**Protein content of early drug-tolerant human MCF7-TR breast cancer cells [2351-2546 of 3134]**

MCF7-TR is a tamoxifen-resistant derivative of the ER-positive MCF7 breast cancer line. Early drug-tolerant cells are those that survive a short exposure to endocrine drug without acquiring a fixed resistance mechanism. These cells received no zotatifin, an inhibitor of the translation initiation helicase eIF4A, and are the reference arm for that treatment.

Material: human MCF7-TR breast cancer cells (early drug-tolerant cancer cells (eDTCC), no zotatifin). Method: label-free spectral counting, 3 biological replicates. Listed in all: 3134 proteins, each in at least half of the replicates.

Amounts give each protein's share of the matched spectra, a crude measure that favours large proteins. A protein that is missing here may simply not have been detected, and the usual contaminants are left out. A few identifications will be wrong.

rank	gene name	accession	protein name	share (ppm)	seen in
2351	TRUB1	Q8WWH5	Pseudouridylate synthase TRUB1	88	3/3
2352	CASP7	P55210	Caspase-7	88	3/3
2353	TAOK1	Q7L7X3	Serine/threonine-protein kinase TAO1	88	3/3
2354	ATP6V0A2	Q9Y487	V-type proton ATPase 116 kDa subunit a 2	88	3/3
2355	RCN1	Q15293	Reticulocalbin-1	88	3/3
2356	IFIH1	Q9BYX4	Interferon-induced helicase C domain-containing protein 1	88	3/3
2357	PPCDC	Q96CD2	Phosphopantothenoylcysteine decarboxylase	88	3/3
2358	LEMD3	Q9Y2U8	Inner nuclear membrane protein Man1	88	3/3
2359	SMARCD2	Q92925	SWI/SNF-related matrix-associated actin-dependent regulator of chromatin subfamily D member 2	88	3/3
2360	NMI	Q13287	N-myc-interactor	88	3/3
2361	VPS36	Q86VN1	Vacuolar protein-sorting-associated protein 36	88	3/3
2362	MT-CO2	P00403	Cytochrome c oxidase subunit 2	88	3/3
2363	AMPD2	Q01433	AMP deaminase 2	88	3/3
2364	PYCR2	Q96C36	Pyrroline-5-carboxylate reductase 2	88	3/3
2365	RSAD2	Q8WXG1	S-adenosylmethionine-dependent nucleotide dehydratase RSAD2	87	3/3
2366	DMAP1	Q9NPF5	DNA methyltransferase 1-associated protein 1	87	3/3
2367	CRYL1	Q9Y2S2	Lambda-crystallin homolog	87	3/3
2368	PPM1B	O75688	Protein phosphatase 1B	87	3/3
2369	ATP6V1E1	P36543	V-type proton ATPase subunit E 1	87	3/3
2370	CCNDBP1	O95273	Cyclin-D1-binding protein 1	87	3/3
2371	SAP30BP	Q9UHR5	SAP30-binding protein	87	3/3
2372	GABARAPL2	P60520	Gamma-aminobutyric acid receptor-associated protein-like 2	87	3/3
2373	BAX	Q07812	Apoptosis regulator BAX	87	3/3
2374	ETHE1	O95571	Persulfide dioxygenase ETHE1, mitochondrial	87	3/3
2375	TAOK2	Q9UL54	Serine/threonine-protein kinase TAO2	87	3/3
2376	SELENOH	Q8IZQ5	Selenoprotein H	87	3/3
2377	WDR6	Q9NNW5	tRNA (34-2'-O)-methyltransferase regulator WDR6	87	2/3
2378	PKP3	Q9Y446	Plakophilin-3	87	2/3
2379	NBAS	A2RRP1	NBAS subunit of NRZ tethering complex	87	2/3
2380	RPRD2	Q5VT52	Regulation of nuclear pre-mRNA domain-containing protein 2	86	3/3
2381	MAT2B	Q9NZL9	Methionine adenosyltransferase 2 subunit beta	86	3/3
2382	EEIG2	Q5T8I3	EEIG family member 2	86	3/3
2383	ABHD12	Q8N2K0	Lysophosphatidylserine lipase ABHD12	86	3/3
2384	TRIM16	O95361	Tripartite motif-containing protein 16	86	3/3
2385	CORO7	P57737	Coronin-7	86	3/3
2386	MGMT	P16455	Methylated-DNA--protein-cysteine methyltransferase	86	3/3
2387	NDUFA6	P56556	NADH dehydrogenase [ubiquinone] 1 alpha subcomplex subunit 6	86	3/3
2388	U2SURP	O15042	U2 snRNP-associated SURP motif-containing protein	86	3/3
2389	ERLEC1	Q96DZ1	Endoplasmic reticulum lectin 1	86	3/3
2390	NRDC	O43847	Nardilysin	86	3/3
2391	SKIC3	Q6PGP7	Superkiller complex protein 3	86	3/3
2392	WAPL	Q7Z5K2	Wings apart-like protein homolog	86	3/3
2393	PTGR2	Q8N8N7	Prostaglandin reductase 2	86	3/3
2394	MAGT1	Q9H0U3	Dolichyl-diphosphooligosaccharide--protein glycosyltransferase subunit MAGT1	86	3/3
2395	GLRX5	Q86SX6	Glutaredoxin-related protein 5, mitochondrial	86	3/3
2396	UBE4A	Q14139	Ubiquitin conjugation factor E4 A	86	3/3
2397	YKT6	O15498	Synaptobrevin homolog YKT6	86	3/3
2398	SUN1	O94901	SUN domain-containing protein 1	86	3/3
2399	GRK2	P25098	Beta-adrenergic receptor kinase 1	86	3/3
2400	PCYT2	Q99447	Ethanolamine-phosphate cytidylyltransferase	86	3/3
2401	MAN2A1	Q16706	Alpha-mannosidase 2	86	3/3
2402	MPHOSPH8	Q99549	M-phase phosphoprotein 8	86	3/3
2403	PNKP	Q96T60	Bifunctional polynucleotide phosphatase/kinase	86	3/3
2404	PPP2R5A	Q15172	Serine/threonine-protein phosphatase 2A 56 kDa regulatory subunit alpha isoform	86	3/3
2405	RBM27	Q9P2N5	RNA-binding protein 27	86	3/3
2406	DNAJC11	Q9NVH1	DnaJ homolog subfamily C member 11	86	3/3
2407	PTER	Q96BW5	N-acetyltaurine hydrolase	86	3/3
2408	PSMD14	O00487	26S proteasome non-ATPase regulatory subunit 14	86	3/3
2409	FBP2	O00757	Fructose-1,6-bisphosphatase isozyme 2	86	3/3
2410	EIF4EBP1	Q13541	Eukaryotic translation initiation factor 4E-binding protein 1	86	3/3
2411	VAMP3	Q15836	Vesicle-associated membrane protein 3	86	3/3
2412	GTPBP6	O43824	Putative GTP-binding protein 6	86	3/3
2413	ANK3	Q12955	Ankyrin-3	86	3/3
2414	RHOT1	Q8IXI2	Mitochondrial Rho GTPase 1	86	3/3
2415	JPT2	Q9H910	Jupiter microtubule associated homolog 2	86	3/3
2416	MSH3	P20585	DNA mismatch repair protein Msh3	86	3/3
2417	PCBD1	P61457	Pterin-4-alpha-carbinolamine dehydratase	86	3/3
2418	EPHB3	P54753	Ephrin type-B receptor 3	86	2/3
2419	PRPF40A	O75400	Pre-mRNA-processing factor 40 homolog A	85	2/3
2420	MDN1	Q9NU22	Midasin	85	3/3
2421	AAMP	Q13685	Angio-associated migratory cell protein	85	2/3
2422	RSF1	Q96T23	Remodeling and spacing factor 1	75	2/3
2423	GDAP1	Q8TB36	Ganglioside-induced differentiation-associated protein 1	75	2/3
2424	OXSR1	O95747	Serine/threonine-protein kinase OSR1	75	2/3
2425	ROCK2	O75116	Rho-associated protein kinase 2	75	2/3
2426	ADSL	P30566	Adenylosuccinate lyase	75	2/3
2427	ROCK1	Q13464	Rho-associated protein kinase 1	75	2/3
2428	CPD	O75976	Carboxypeptidase D	75	2/3
2429	EPN1	Q9Y6I3	Epsin-1	75	2/3
2430	RBM17	Q96I25	Splicing factor 45	74	2/3
2431	ASCC3	Q8N3C0	Activating signal cointegrator 1 complex subunit 3	74	3/3
2432	SCAMP3	O14828	Secretory carrier-associated membrane protein 3	74	3/3
2433	CDK4	P11802	Cyclin-dependent kinase 4	74	3/3
2434	UQCRB	P14927	Cytochrome b-c1 complex subunit 7	74	3/3
2435	VTI1B	Q9UEU0	Vesicle transport through interaction with t-SNAREs homolog 1B	74	3/3
2436	PCYT1A	P49585	Choline-phosphate cytidylyltransferase A	74	3/3
2437	ACADM	P11310	Medium-chain specific acyl-CoA dehydrogenase, mitochondrial	74	3/3
2438	GATAD2B	Q8WXI9	Transcriptional repressor p66-beta	74	3/3
2439	MT-ND5	P03915	NADH-ubiquinone oxidoreductase chain 5	74	3/3
2440	RAB25	P57735	Ras-related protein Rab-25	74	3/3
2441	LARP4	Q71RC2	La-related protein 4	74	3/3
2442	CDK11B	P21127	Cyclin-dependent kinase 11B	74	3/3
2443	CHDH	Q8NE62	Choline dehydrogenase, mitochondrial	74	3/3
2444	PLCB3	Q01970	1-phosphatidylinositol 4,5-bisphosphate phosphodiesterase beta-3	74	3/3
2445	BMS1	Q14692	Ribosome biogenesis protein BMS1 homolog	74	3/3
2446	NDUFA4	O00483	Cytochrome c oxidase subunit NDUFA4	74	3/3
2447	ASF1A	Q9Y294	Histone chaperone ASF1A	74	3/3
2448	HDAC2	Q92769	Histone deacetylase 2	74	3/3
2449	ARFGEF3	Q5TH69	Brefeldin A-inhibited guanine nucleotide-exchange protein 3	74	3/3
2450	RPL37A	P61513	Large ribosomal subunit protein eL43	74	3/3
2451	CHD8	Q9HCK8	Chromodomain-helicase-DNA-binding protein 8	74	3/3
2452	INTS14	Q96SY0	Integrator complex subunit 14	74	3/3
2453	ADIRF	Q15847	Adipogenesis regulatory factor	74	3/3
2454	GEMIN2	O14893	Gem-associated protein 2	74	3/3
2455	POLR1D	P0DPB6	DNA-directed RNA polymerases I and III subunit RPAC2	74	3/3
2456	DPH2	Q9BQC3	2-(3-amino-3-carboxypropyl)histidine synthase subunit 2	74	3/3
2457	PNPLA2	Q96AD5	Patatin-like phospholipase domain-containing protein 2	74	3/3
2458	PTGFRN	Q9P2B2	Prostaglandin F2 receptor negative regulator	74	3/3
2459	TIMMDC1	Q9NPL8	Complex I assembly factor TIMMDC1, mitochondrial	74	3/3
2460	PDXP	Q96GD0	Chronophin	74	3/3
2461	NUP37	Q8NFH4	Nucleoporin Nup37	74	3/3
2462	MRPS34	P82930	Small ribosomal subunit protein mS34	74	3/3
2463	RRAGA	Q7L523	Ras-related GTP-binding protein A	74	3/3
2464	PTGR1	Q14914	Prostaglandin reductase 1	74	3/3
2465	SMC2	O95347	Structural maintenance of chromosomes protein 2	74	3/3
2466	ISCA2	Q86U28	Iron-sulfur cluster assembly 2 homolog, mitochondrial	74	3/3
2467	ATP9A	O75110	Probable phospholipid-transporting ATPase IIA	74	3/3
2468	PRKAG1	P54619	5'-AMP-activated protein kinase subunit gamma-1	74	3/3
2469	MDP1	Q86V88	Magnesium-dependent phosphatase 1	74	3/3
2470	PRPS1L1	P21108	Ribose-phosphate pyrophosphokinase 3	74	3/3
2471	TARS3	A2RTX5	Threonine--tRNA ligase 2, cytoplasmic	74	3/3
2472	ALAD	P13716	Delta-aminolevulinic acid dehydratase	74	3/3
2473	AMFR	Q9UKV5	E3 ubiquitin-protein ligase AMFR	74	3/3
2474	PFDN2	Q9UHV9	Prefoldin subunit 2	74	3/3
2475	DNAJC10	Q8IXB1	DnaJ homolog subfamily C member 10	74	3/3
2476	ITM2B	Q9Y287	Integral membrane protein 2B	74	3/3
2477	EIF1AX	P47813	Eukaryotic translation initiation factor 1A, X-chromosomal	74	3/3
2478	CCZ1B	P86790	Vacuolar fusion protein CCZ1 homolog B	74	3/3
2479	SIL1	Q9H173	Nucleotide exchange factor SIL1	74	3/3
2480	STAG1	Q8WVM7	Cohesin subunit SA-1	74	3/3
2481	MRPL49	Q13405	Large ribosomal subunit protein mL49	74	3/3
2482	CIAPIN1	Q6FI81	Anamorsin	74	3/3
2483	NAE1	Q13564	NEDD8-activating enzyme E1 regulatory subunit	74	3/3
2484	MRPL22	Q9NWU5	Large ribosomal subunit protein uL22m	74	3/3
2485	MARK2	Q7KZI7	Serine/threonine-protein kinase MARK2	74	3/3
2486	MON2	Q7Z3U7	Protein MON2 homolog	74	3/3
2487	OCLN	Q16625	Occludin	74	3/3
2488	MRPL23	Q16540	Large ribosomal subunit protein uL23m	74	3/3
2489	MGST3	O14880	Glutathione S-transferase 3, mitochondrial	74	3/3
2490	ATP1B1	P05026	Sodium/potassium-transporting ATPase subunit beta-1	74	3/3
2491	GIGYF2	Q6Y7W6	GRB10-interacting GYF protein 2	74	3/3
2492	GATAD2A	Q86YP4	Transcriptional repressor p66-alpha	74	3/3
2493	ZNF638	Q14966	Zinc finger protein 638	74	3/3
2494	CAP2	P40123	Adenylyl cyclase-associated protein 2	74	3/3
2495	PARL	Q9H300	Presenilin-associated rhomboid-like protein, mitochondrial	74	3/3
2496	TMSB4X	P62328	Thymosin beta-4	74	3/3
2497	HECTD1	Q9ULT8	E3 ubiquitin-protein ligase HECTD1	74	3/3
2498	SETD7	Q8WTS6	Histone-lysine N-methyltransferase SETD7	74	3/3
2499	RDH14	Q9HBH5	Retinol dehydrogenase 14	74	3/3
2500	MTIF2	P46199	Translation initiation factor IF-2, mitochondrial	74	3/3
2501	UBXN7	O94888	UBX domain-containing protein 7	74	3/3
2502	CPSF7	Q8N684	Cleavage and polyadenylation specificity factor subunit 7	74	3/3
2503	STX6	O43752	Syntaxin-6	74	3/3
2504	NOL6	Q9H6R4	Nucleolar protein 6	74	3/3
2505	COG8	Q96MW5	Conserved oligomeric Golgi complex subunit 8	74	3/3
2506	RIMOC1	A6NDU8	RAB7A-interacting MON1-CCZ1 complex subunit 1	74	3/3
2507	POLR2C	P19387	DNA-directed RNA polymerase II subunit RPB3	74	3/3
2508	MRPS30	Q9NP92	Large ribosomal subunit protein mL65	74	3/3
2509	DHRS13	Q6UX07	Dehydrogenase/reductase SDR family member 13	73	2/3
2510	ABHD14B	Q96IU4	Putative protein-lysine deacylase ABHD14B	73	2/3
2511	TRIM21	P19474	E3 ubiquitin-protein ligase TRIM21	73	3/3
2512	ADPGK	Q9BRR6	ADP-dependent glucokinase	73	3/3
2513	CAMK2D	Q13557	Calcium/calmodulin-dependent protein kinase type II subunit delta	73	3/3
2514	AAGAB	Q6PD74	Alpha- and gamma-adaptin-binding protein p34	73	3/3
2515	CDC23	Q9UJX2	Cell division cycle protein 23 homolog	73	3/3
2516	MRPL53	Q96EL3	Large ribosomal subunit protein mL53	73	3/3
2517	ACTR2	P61160	Actin-related protein 2	73	3/3
2518	PRKCI	P41743	Protein kinase C iota type	73	3/3
2519	EPB41L1	Q9H4G0	Band 4.1-like protein 1	73	3/3
2520	CWF19L1	Q69YN2	CWF19-like protein 1	73	3/3
2521	CNOT3	O75175	CCR4-NOT transcription complex subunit 3	73	3/3
2522	LRRC41	Q15345	Leucine-rich repeat-containing protein 41	73	3/3
2523	ERI3	O43414	ERI1 exoribonuclease 3	73	3/3
2524	VAMP7	P51809	Vesicle-associated membrane protein 7	73	3/3
2525	SERPINB9	P50453	Serpin B9	73	3/3
2526	TSG101	Q99816	Tumor susceptibility gene 101 protein	73	3/3
2527	CAMK2G	Q13555	Calcium/calmodulin-dependent protein kinase type II subunit gamma	73	3/3
2528	AKT2	P31751	RAC-beta serine/threonine-protein kinase	73	3/3
2529	KDM3B	Q7LBC6	Lysine-specific demethylase 3B	73	3/3
2530	RPL36A	P83881	Large ribosomal subunit protein eL42	73	3/3
2531	DNASE2	O00115	Deoxyribonuclease-2-alpha	73	3/3
2532	RBM10	P98175	RNA-binding protein 10	73	3/3
2533	COQ8B	Q96D53	Atypical kinase COQ8B, mitochondrial	73	3/3
2534	EXOSC8	Q96B26	Exosome complex component RRP43	73	3/3
2535	CBFB	Q13951	Core-binding factor subunit beta	73	3/3
2536	NIPSNAP2	O75323	Protein NipSnap homolog 2	73	3/3
2537	RING1	Q06587	E3 ubiquitin-protein ligase RING1	73	3/3
2538	GPR89B	P0CG08	Golgi pH regulator B	73	3/3
2539	SRBD1	Q8N5C6	S1 RNA-binding domain-containing protein 1	73	3/3
2540	TRIP12	Q14669	E3 ubiquitin-protein ligase TRIP12	73	3/3
2541	SCAF4	O95104	SR-related and CTD-associated factor 4	73	3/3
2542	NDUFB10	O96000	NADH dehydrogenase [ubiquinone] 1 beta subcomplex subunit 10	73	3/3
2543	CSTF1	Q05048	Cleavage stimulation factor subunit 1	73	3/3
2544	ACTR1A	P61163	Alpha-centractin	73	3/3
2545	STRN	O43815	Striatin	73	3/3
2546	FERMT2	Q96AC1	Fermitin family homolog 2	73	3/3